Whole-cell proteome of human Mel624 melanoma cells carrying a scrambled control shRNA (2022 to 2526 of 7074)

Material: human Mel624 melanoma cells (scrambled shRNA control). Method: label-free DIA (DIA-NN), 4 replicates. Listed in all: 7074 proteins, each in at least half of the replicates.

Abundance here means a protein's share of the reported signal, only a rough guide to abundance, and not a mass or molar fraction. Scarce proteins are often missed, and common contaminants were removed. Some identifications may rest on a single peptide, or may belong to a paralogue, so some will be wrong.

SDCBP [O00560]: 51 ppm; SAP130 [Q9H0E3]: 51 ppm; P2RX7 [Q99572]: 51 ppm; NUP85 [Q9BW27]: 51 ppm; CLYBL [Q8N0X4]: 51 ppm; MCM3 [P25205]: 51 ppm; RBM12B [Q8IXT5]: 51 ppm; SMNDC1 [O75940]: 51 ppm; TXNL1 [O43396]: 51 ppm; MIEF1 [Q9NQG6]: 51 ppm; TPCN2 [Q8NHX9]: 51 ppm; RIF1 [Q5UIP0]: 51 ppm; JAM3 [Q9BX67]: 51 ppm; EPDR1 [Q9UM22]: 51 ppm; DCXR [Q7Z4W1]: 51 ppm; P3H4 [Q92791]: 51 ppm.
RUSF1 [Q96GQ5]: 51 ppm; SHTN1 [A0MZ66]: 50 ppm; DCAKD [Q8WVC6]: 50 ppm; DBT [P11182]: 50 ppm; VGF [O15240]: 50 ppm; BCL2L13 [Q9BXK5]: 50 ppm; RBBP6 [Q7Z6E9]: 50 ppm; SEPTIN2 [Q15019]: 50 ppm; LAS1L [Q9Y4W2]: 50 ppm; NOM1 [Q5C9Z4]: 50 ppm; MEF2C/MEF2D [Q06413]: 50 ppm; NDUFA7 [O95182]: 50 ppm; SAR1A/SAR1B [Q9NR31]: 50 ppm; ITGAV [P06756]: 50 ppm; POLRMT [O00411]: 50 ppm; DNMT1 [P26358]: 50 ppm.
UCHL5 [Q9Y5K5]: 50 ppm; TMEM120A [Q9BXJ8]: 50 ppm; LARP7 [Q4G0J3]: 50 ppm; SMARCD3/SMARCD1 [Q6STE5]: 50 ppm; FOXK2 [Q01167]: 50 ppm; CCDC167 [Q9P0B6]: 50 ppm; APRT [P07741]: 50 ppm; SCCPDH [Q8NBX0]: 50 ppm; RBM5/RBM10 [P52756]: 50 ppm; MTIF3 [Q9H2K0]: 50 ppm; CLINT1 [Q14677]: 50 ppm; NDRG3 [Q9UGV2]: 50 ppm; POLDIP3 [Q9BY77]: 50 ppm; WDFY1 [Q8IWB7]: 49 ppm; CKAP5 [Q14008]: 49 ppm; FAM8A1 [Q9UBU6]: 49 ppm.
WDR33 [Q9C0J8]: 49 ppm; RBM34 [P42696]: 49 ppm; TMEM201 [Q5SNT2]: 49 ppm; CD2BP2 [O95400]: 49 ppm; APOL2 [Q9BQE5]: 49 ppm; NIPBL [Q6KC79]: 49 ppm; DNAJA1 [P31689]: 49 ppm; P3H3 [Q8IVL6]: 49 ppm; RBM42 [Q9BTD8]: 49 ppm; TARS2 [Q9BW92]: 49 ppm; WDR74 [Q6RFH5]: 49 ppm; CCDC59 [Q9P031]: 49 ppm; PDAP1 [Q13442]: 49 ppm; MRPS17 [Q9Y2R5]: 49 ppm; CEBPB [P17676]: 49 ppm; VTI1A [Q96AJ9]: 49 ppm.
VTA1 [Q9NP79]: 49 ppm; NIN/RRBP1 [Q8N4C6]: 48 ppm; MRPL10 [Q7Z7H8]: 48 ppm; H2BC17/H2BC18/H2BC9 [P23527]: 48 ppm; OLA1 [Q9NTK5]: 48 ppm; CSTB [P04080]: 48 ppm; CTPS1 [P17812]: 48 ppm; MRPL27 [Q9P0M9]: 48 ppm; SRP54 [P61011]: 48 ppm; EXOSC4 [Q9NPD3]: 48 ppm; MRPS18C [Q9Y3D5]: 48 ppm; ATP2C1 [P98194]: 48 ppm; ESRRA [P11474]: 48 ppm; CHAF1A [Q13111]: 48 ppm; PPP2CA [P67775]: 48 ppm; CHD1 [O14646]: 48 ppm.
PIGT [Q969N2]: 48 ppm; UBQLN1 [Q9UMX0]: 48 ppm; DDX54 [Q8TDD1]: 48 ppm; MPHOSPH10 [O00566]: 48 ppm; PIP4K2B [P78356]: 48 ppm; CTR9 [Q6PD62]: 48 ppm; CRELD1 [Q96HD1]: 48 ppm; NT5E [P21589]: 48 ppm; NAPA [P54920]: 48 ppm; MBOAT7 [Q96N66]: 48 ppm; RBMXL1 [Q96E39]: 48 ppm; UMPS [P11172]: 48 ppm; LAMTOR2 [Q9Y2Q5]: 48 ppm; BRD2 [P25440]: 48 ppm; EXOSC8 [Q96B26]: 48 ppm; ERCC2 [P18074]: 48 ppm.
LEMD3 [Q9Y2U8]: 48 ppm; CENPB [P07199]: 48 ppm; MTIF2 [P46199]: 47 ppm; RNMT [O43148]: 47 ppm; PTTG1IP [P53801]: 47 ppm; EIF2A [Q9BY44]: 47 ppm; VWA8 [A3KMH1]: 47 ppm; PPHLN1 [Q8NEY8]: 47 ppm; LNPK [Q9C0E8]: 47 ppm; KYAT3 [Q6YP21]: 47 ppm; GTF3C3 [Q9Y5Q9]: 47 ppm; ACSS1 [Q9NUB1]: 47 ppm; MYO1D [O94832]: 47 ppm; ESF1 [Q9H501]: 47 ppm; NOC3L [Q8WTT2]: 47 ppm; FAM3C [Q92520]: 47 ppm.
WDR36 [Q8NI36]: 47 ppm; GATB [O75879]: 47 ppm; ZC3HAV1 [Q7Z2W4]: 47 ppm; TFB2M [Q9H5Q4]: 47 ppm; XAB2 [Q9HCS7]: 47 ppm; AKR7A2 [O43488]: 47 ppm; CSRP1 [P21291]: 47 ppm; MRPL28 [Q13084]: 47 ppm; FHL2 [Q14192]: 47 ppm; C2orf49 [Q9BVC5]: 47 ppm; P3H1 [Q32P28]: 47 ppm; MIA3 [Q5JRA6]: 46 ppm; RPE [Q96AT9]: 46 ppm; STOML3 [Q8TAV4]: 46 ppm; CLCN3 [P51790]: 46 ppm; FKBP14 [Q9NWM8]: 46 ppm.
NHERF1 [O14745]: 46 ppm; COPZ1 [P61923]: 46 ppm; RING1/RNF2 [Q06587]: 46 ppm; MYH16 [Q9H6N6]: 46 ppm; EMC8 [O43402]: 46 ppm; RBM26 [Q5T8P6]: 46 ppm; NCBP2L/NCBP2 [A6PVI3]: 46 ppm; LEO1 [Q8WVC0]: 46 ppm; UBQLN4/UBQLN1 [Q9NRR5]: 46 ppm; CAND1 [Q86VP6]: 46 ppm; RIOX1 [Q9H6W3]: 46 ppm; EHD1 [Q9H4M9]: 46 ppm; ASCC2 [Q9H1I8]: 46 ppm; DRAP1 [Q14919]: 46 ppm; PDF [Q9HBH1]: 46 ppm; ERAL1 [O75616]: 46 ppm.
ZFP91 [Q96JP5]: 46 ppm; FOXRED1 [Q96CU9]: 46 ppm; SEPTIN4/SEPTIN7 [O43236]: 46 ppm; PPP1R8 [Q12972]: 46 ppm; ACP1 [P24666]: 46 ppm; CAD [P27708]: 46 ppm; ALDH3A2 [P51648]: 46 ppm; PAFAH1B3 [Q15102]: 46 ppm; HSPA2 [P54652]: 46 ppm; ETFDH [Q16134]: 46 ppm; MCM7 [P33993]: 46 ppm; UQCC2 [Q9BRT2]: 46 ppm; SYNJ2BP [P57105]: 46 ppm; FADD [Q13158]: 46 ppm; DHX37 [Q8IY37]: 45 ppm; RSRC2 [Q7L4I2]: 45 ppm.
GET3 [O43681]: 45 ppm; RAP2B [P61225]: 45 ppm; CWF19L1 [Q69YN2]: 45 ppm; SMC2 [O95347]: 45 ppm; ATF3 [P18847]: 45 ppm; BLVRB [P30043]: 45 ppm; HSBP1 [O75506]: 45 ppm; C2CD2L [O14523]: 45 ppm; SLC25A20 [O43772]: 45 ppm; CHID1 [Q9BWS9]: 45 ppm; TIMM21 [Q9BVV7]: 45 ppm; ARPC1A [Q92747]: 45 ppm; NELFB [Q8WX92]: 45 ppm; ENY2 [Q9NPA8]: 45 ppm; UBXN4 [Q92575]: 45 ppm; FAR1 [Q8WVX9]: 45 ppm.
DRG1 [Q9Y295]: 45 ppm; DDX49 [Q9Y6V7]: 45 ppm; NOC4L [Q9BVI4]: 45 ppm; CHCHD1 [Q96BP2]: 45 ppm; CTCF [P49711]: 45 ppm; ABCF1 [Q8NE71]: 45 ppm; IWS1 [Q96ST2]: 45 ppm; P4HA2 [O15460]: 45 ppm; GSS [P48637]: 45 ppm; FLNB [O75369]: 45 ppm; TOLLIP [Q9H0E2]: 45 ppm; DAP3 [P51398]: 44 ppm; SCRN1 [Q12765]: 44 ppm; NEDD4L [Q96PU5]: 44 ppm; TAP2/ABCB10/ABCB8 [Q03519]: 44 ppm; APEH [P13798]: 44 ppm.
EIF3F [O00303]: 44 ppm; OTUB1 [Q96FW1]: 44 ppm; AHCTF1 [Q8WYP5]: 44 ppm; IGSF3 [O75054]: 44 ppm; GPAT4 [Q86UL3]: 44 ppm; GPATCH4 [Q5T3I0]: 44 ppm; PSMD14 [O00487]: 44 ppm; PBRM1 [Q86U86]: 44 ppm; VCL [P18206]: 44 ppm; OPA3 [Q9H6K4]: 44 ppm; GOLM1 [Q8NBJ4]: 44 ppm; PSMB4 [P28070]: 44 ppm; PCID2 [Q5JVF3]: 44 ppm; SIN3B [O75182]: 44 ppm; NCBP2 [P52298]: 44 ppm; VPS45 [Q9NRW7]: 44 ppm.
RAI1 [Q7Z5J4]: 44 ppm; NUP62 [P37198]: 44 ppm; HM13 [Q8TCT9]: 44 ppm; NIP7 [Q9Y221]: 44 ppm; RNF185 [Q96GF1]: 44 ppm; SNX27 [Q96L92]: 44 ppm; PFDN6 [O15212]: 44 ppm; CDK8/CDK19 [P49336]: 44 ppm; CELF2 [O95319]: 44 ppm; TCEA1 [P23193]: 44 ppm; CSNK2A2 [P19784]: 44 ppm; MED15 [Q96RN5]: 44 ppm; IPO5/RANBP6 [O00410]: 43 ppm; TMEM209 [Q96SK2]: 43 ppm; MAP2K2/MAP2K1 [P36507]: 43 ppm; BCAN [Q96GW7]: 43 ppm.
PPIP5K2 [O43314]: 43 ppm; WDR77 [Q9BQA1]: 43 ppm; SGPL1 [O95470]: 43 ppm; DECR2 [Q9NUI1]: 43 ppm; MCAT [Q8IVS2]: 43 ppm; CLASP1 [Q7Z460]: 43 ppm; LSM2 [Q9Y333]: 43 ppm; SFSWAP [Q12872]: 43 ppm; VKORC1L1 [Q8N0U8]: 43 ppm; QTRT2 [Q9H974]: 43 ppm; MRPS10 [P82664]: 43 ppm; TFB1M [Q8WVM0]: 43 ppm; MCCC1 [Q96RQ3]: 43 ppm; COQ7 [Q99807]: 43 ppm; AHSA1 [O95433]: 43 ppm; SMPD4 [Q9NXE4]: 43 ppm.
RAB18 [Q9NP72]: 43 ppm; HK2 [P52789]: 43 ppm; BZW1 [Q7L1Q6]: 43 ppm; UBXN1 [Q04323]: 43 ppm; MTA1 [Q13330]: 43 ppm; LIN28B [Q6ZN17]: 43 ppm; AP2A2/AP2A1 [O94973]: 43 ppm; NFS1 [Q9Y697]: 43 ppm; PAK1/PAK2 [Q13153]: 42 ppm; PDS5A [Q29RF7]: 42 ppm; BTF3 [P20290]: 42 ppm; TMEM87A [Q8NBN3]: 42 ppm; SLC25A15 [Q9Y619]: 42 ppm; GRN [P28799]: 42 ppm; SURF6 [O75683]: 42 ppm; YTHDF2 [Q9Y5A9]: 42 ppm.
SRP68 [Q9UHB9]: 42 ppm; ZCCHC17 [Q9NP64]: 42 ppm; UTP6 [Q9NYH9]: 42 ppm; CNDP2 [Q96KP4]: 42 ppm; PIP4K2A [P48426]: 42 ppm; CLP1 [Q92989]: 42 ppm; SLC35F6 [Q8N357]: 42 ppm; SQSTM1 [Q13501]: 42 ppm; MAK16 [Q9BXY0]: 42 ppm; MRPL35 [Q9NZE8]: 42 ppm; CFAP99 [D6REC4]: 42 ppm; MAP7D2 [Q96T17]: 42 ppm; LSM14A [Q8ND56]: 42 ppm; METTL9 [Q9H1A3]: 42 ppm; RBMS1/RBMS2 [P29558]: 42 ppm; NDUFA3 [O95167]: 42 ppm.
AKAP17A [Q02040]: 42 ppm; TRNT1 [Q96Q11]: 42 ppm; MDN1 [Q9NU22]: 42 ppm; GOLIM4 [O00461]: 42 ppm; GPRC5A [Q8NFJ5]: 42 ppm; NUMB [P49757]: 42 ppm; GLRX5 [Q86SX6]: 42 ppm; BRD1 [O95696]: 42 ppm; MRPL1 [Q9BYD6]: 42 ppm; BAG6 [P46379]: 42 ppm; ABCD1 [P33897]: 42 ppm; ARF5 [P84085]: 42 ppm; TTC1 [Q99614]: 42 ppm; MICAL1 [Q8TDZ2]: 42 ppm; CNPY4 [Q8N129]: 42 ppm; ISG20 [Q96AZ6]: 42 ppm.
DMAP1 [Q9NPF5]: 42 ppm; UNC45A [Q9H3U1]: 42 ppm; GNA11 [P29992]: 41 ppm; RHOT1 [Q8IXI2]: 41 ppm; VASP [P50552]: 41 ppm; PET100 [P0DJ07]: 41 ppm; NUP37 [Q8NFH4]: 41 ppm; ABCB8 [Q9NUT2]: 41 ppm; ASH2L [Q9UBL3]: 41 ppm; ZMYM3 [Q14202]: 41 ppm; GTF2B [Q00403]: 41 ppm; EMC6 [Q9BV81]: 41 ppm; ST3GAL4 [Q11206]: 41 ppm; PDCD6IP [Q8WUM4]: 41 ppm; SAE1 [Q9UBE0]: 41 ppm; FKBP3 [Q00688]: 41 ppm.
BAX [Q07812]: 41 ppm; INTS9 [Q9NV88]: 41 ppm; TUBG1 [P23258]: 41 ppm; XRCC1 [P18887]: 41 ppm; INTS13 [Q9NVM9]: 41 ppm; HMGN4 [O00479]: 41 ppm; PTPN11 [Q06124]: 41 ppm; RBM22 [Q9NW64]: 41 ppm; KDM1B [Q8NB78]: 41 ppm; TMED2 [Q15363]: 40 ppm; HAX1 [O00165]: 40 ppm; SCARB2 [Q14108]: 40 ppm; RRP7A [Q9Y3A4]: 40 ppm; USF2 [Q15853]: 40 ppm; CBX4 [O00257]: 40 ppm; PSMD7 [P51665]: 40 ppm.
AKAP8L [Q9ULX6]: 40 ppm; PHIP [Q8WWQ0]: 40 ppm; TMSB10 [P63313]: 40 ppm; SCPEP1 [Q9HB40]: 40 ppm; ZNF148 [Q9UQR1]: 40 ppm; MYH3/MYH9/MYH10/… [P11055]: 40 ppm; TIMM22 [Q9Y584]: 40 ppm; ZMAT2 [Q96NC0]: 40 ppm; MTOR [P42345]: 40 ppm; WDHD1 [O75717]: 40 ppm; DDX3Y [O15523]: 40 ppm; NDUFA11 [Q86Y39]: 40 ppm; FOXK1 [P85037]: 40 ppm; POFUT1 [Q9H488]: 40 ppm; DR1 [Q01658]: 40 ppm; SRFBP1 [Q8NEF9]: 40 ppm.
SPRY4 [Q9C004]: 40 ppm; TMEM245 [Q9H330]: 40 ppm; MPRIP [Q6WCQ1]: 40 ppm; TMEM70 [Q9BUB7]: 40 ppm; EPN1 [Q9Y6I3]: 40 ppm; RBM15B/RBM15 [Q8NDT2]: 40 ppm; POLDIP2 [Q9Y2S7]: 40 ppm; ARHGEF1 [Q92888]: 40 ppm; SEMA5A [Q13591]: 40 ppm; HMGCL [P35914]: 40 ppm; NUBPL [Q8TB37]: 40 ppm; GSR [P00390]: 40 ppm; STUB1 [Q9UNE7]: 40 ppm; GTF2H5 [Q6ZYL4]: 40 ppm; GPR180 [Q86V85]: 40 ppm; NDUFAF1 [Q9Y375]: 40 ppm.
PCCB [P05166]: 40 ppm; MBD2 [Q9UBB5]: 40 ppm; MPC2 [O95563]: 40 ppm; TSN [Q15631]: 40 ppm; SLC44A1 [Q8WWI5]: 40 ppm; TMEM41B [Q5BJD5]: 40 ppm; CHMP1B [Q7LBR1]: 39 ppm; SFXN4 [Q6P4A7]: 39 ppm; GCAT [O75600]: 39 ppm; NCBP2AS2 [Q69YL0]: 39 ppm; PWP2 [Q15269]: 39 ppm; MRPL14 [Q6P1L8]: 39 ppm; DTNB/DTNA [O60941]: 39 ppm; SLC2A1 [P11166]: 39 ppm; MRPL20 [Q9BYC9]: 39 ppm; SNX9 [Q9Y5X1]: 39 ppm.
ACADSB [P45954]: 39 ppm; TRIP6 [Q15654]: 39 ppm; MB21D2 [Q8IYB1]: 39 ppm; RAP1A [P62834]: 39 ppm; ATL2 [Q8NHH9]: 39 ppm; USP36 [Q9P275]: 39 ppm; NUFIP2 [Q7Z417]: 39 ppm; RETSAT [Q6NUM9]: 39 ppm; ABCC4/ABCC1 [O15439]: 39 ppm; MCM3AP [O60318]: 39 ppm; INTS6 [Q9UL03]: 39 ppm; JAGN1 [Q8N5M9]: 39 ppm; RAVER1 [Q8IY67]: 39 ppm; FCF1 [Q9Y324]: 39 ppm; SETD1A [O15047]: 39 ppm; VPS4B/FIGNL1/VPS4A [O75351]: 39 ppm.
TBL1XR1 [Q9BZK7]: 39 ppm; UBE2K [P61086]: 39 ppm; MRPL57 [Q9BQC6]: 39 ppm; GOLM2 [Q6P4E1]: 39 ppm; SAP30BP [Q9UHR5]: 39 ppm; DOCK7 [Q96N67]: 39 ppm; FAM98B [Q52LJ0]: 39 ppm; HUWE1 [Q7Z6Z7]: 39 ppm; RNPEP [Q9H4A4]: 39 ppm; DHX33 [Q9H6R0]: 39 ppm; CYRIB [Q9NUQ9]: 39 ppm; STAG1 [Q8WVM7]: 39 ppm; BOLA3 [Q53S33]: 39 ppm; PDCD10 [Q9BUL8]: 38 ppm; EMC10 [Q5UCC4]: 38 ppm; CRKL [P46109]: 38 ppm.
CSK [P41240]: 38 ppm; INTS14 [Q96SY0]: 38 ppm; SPRYD7 [Q5W111]: 38 ppm; ATPAF1 [Q5TC12]: 38 ppm; SPART [Q8N0X7]: 38 ppm; BLM [P54132]: 38 ppm; IST1 [P53990]: 38 ppm; DIS3 [Q9Y2L1]: 38 ppm; STX4 [Q12846]: 38 ppm; TGOLN2 [O43493]: 38 ppm; ANKLE2 [Q86XL3]: 38 ppm; NPLOC4 [Q8TAT6]: 38 ppm; ACSF3 [Q4G176]: 38 ppm; RBM7 [Q9Y580]: 38 ppm; STMN2 [Q93045]: 38 ppm; REXO2 [Q9Y3B8]: 38 ppm.
HNRNPLL [Q8WVV9]: 38 ppm; CDK13/CDK12 [Q14004]: 38 ppm; SYMPK [Q92797]: 38 ppm; NUP88 [Q99567]: 38 ppm; MYO18A [Q92614]: 38 ppm; CRK [P46108]: 38 ppm; UHRF1 [Q96T88]: 38 ppm; RAB6B [Q9NRW1]: 38 ppm; FABP7 [O15540]: 38 ppm; SCAF4 [O95104]: 38 ppm; SYNE2 [Q8WXH0]: 38 ppm; ACTA2/ACTG2/ACTA1 [P62736]: 38 ppm; CTDSPL2 [Q05D32]: 38 ppm; PRPS2/PRPS1 [P11908]: 38 ppm; ASB15 [Q8WXK1]: 38 ppm; NCBP3 [Q53F19]: 38 ppm.
DEGS1 [O15121]: 38 ppm; OS9 [Q13438]: 38 ppm; EPS15L1 [Q9UBC2]: 38 ppm; ARMCX3 [Q9UH62]: 38 ppm; SUPV3L1 [Q8IYB8]: 38 ppm; PDCD5 [O14737]: 37 ppm; PICALM [Q13492]: 37 ppm; STOM [P27105]: 37 ppm; COL4A2 [P08572]: 37 ppm; CMC1 [Q7Z7K0]: 37 ppm; LSM3 [P62310]: 37 ppm; PALM2AKAP2 [Q9Y2D5]: 37 ppm; PRPF38B [Q5VTL8]: 37 ppm; LETMD1 [Q6P1Q0]: 37 ppm; CDCA5 [Q96FF9]: 37 ppm; PRRC2A [P48634]: 37 ppm.
SLC4A7 [Q9Y6M7]: 37 ppm; PSMD12 [O00232]: 37 ppm; ANK3 [Q12955]: 37 ppm; CDC40 [O60508]: 37 ppm; NANS [Q9NR45]: 37 ppm; LSM12 [Q3MHD2]: 37 ppm; SH3GL1 [Q99961]: 37 ppm; CHMP3 [Q9Y3E7]: 37 ppm; FARS2 [O95363]: 37 ppm; CCDC137 [Q6PK04]: 37 ppm; MTNAP1 [Q9BSJ5]: 37 ppm; NOMO1 [Q15155]: 37 ppm; DAG1 [Q14118]: 37 ppm; IDO1 [P14902]: 37 ppm; SNF8 [Q96H20]: 37 ppm; PRKD3/PRKD1/PRKD2 [O94806]: 37 ppm.
RAMAC [Q9BTL3]: 37 ppm; SNX1 [Q13596]: 37 ppm; HSPA13 [P48723]: 37 ppm; ADH5 [P11766]: 37 ppm; HMGN3 [Q15651]: 37 ppm; ZC3H15 [Q8WU90]: 37 ppm; PRMT5 [O14744]: 37 ppm; ANP32E [Q9BTT0]: 37 ppm; CYBRD1 [Q53TN4]: 37 ppm; CSTF1 [Q05048]: 37 ppm; DDX28 [Q9NUL7]: 37 ppm; GRB2 [P62993]: 37 ppm; CDKN2AIPNL [Q96HQ2]: 37 ppm; MORF4L1 [Q9UBU8]: 37 ppm; KPNA6/KPNA1 [O60684]: 37 ppm; PLIN3 [O60664]: 37 ppm.
GNAQ [P50148]: 37 ppm; SUDS3 [Q9H7L9]: 37 ppm; CORO7 [P57737]: 37 ppm; PRC1 [O43663]: 37 ppm; ACAT2 [Q9BWD1]: 37 ppm; PAK4 [O96013]: 37 ppm; SVIP [Q8NHG7]: 37 ppm; TXNRD2 [Q9NNW7]: 37 ppm; TSR1 [Q2NL82]: 37 ppm; CEPT1 [Q9Y6K0]: 37 ppm; ZNF106 [Q9H2Y7]: 37 ppm; RMDN1 [Q96DB5]: 37 ppm; LYAR [Q9NX58]: 36 ppm; PFAS [O15067]: 36 ppm; GOLGA4 [Q13439]: 36 ppm; ZEB2 [O60315]: 36 ppm.
TRIM4 [Q9C037]: 36 ppm; VEZF1 [Q14119]: 36 ppm; ZC3H4 [Q9UPT8]: 36 ppm; TMED7 [Q9Y3B3]: 36 ppm; MEAF6 [Q9HAF1]: 36 ppm; PPP2R5C/PPP2R5D [Q13362]: 36 ppm; SNTB1 [Q13884]: 36 ppm; PPP6R3 [Q5H9R7]: 36 ppm; SPAG9 [O60271]: 36 ppm.